Cricetulus griseus I79_005967 (Rho guanine nucleotide exchange factor 6)

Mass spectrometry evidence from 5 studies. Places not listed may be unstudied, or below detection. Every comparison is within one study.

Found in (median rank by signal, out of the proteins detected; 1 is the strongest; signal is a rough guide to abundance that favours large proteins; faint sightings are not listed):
• CHO-K1 cells | #1300 of 4400 (3 studies, 730 to 1500)
• CHO cells | #780 of 1200 (1 study)
• CHO-K1GS cells | #2600 of 4700 (1 study)

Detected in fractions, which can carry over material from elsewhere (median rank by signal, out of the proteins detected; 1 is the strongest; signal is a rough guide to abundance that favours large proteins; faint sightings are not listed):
• CHO cells, subcellular fractions pooled | #1300 of 4600 (1 study)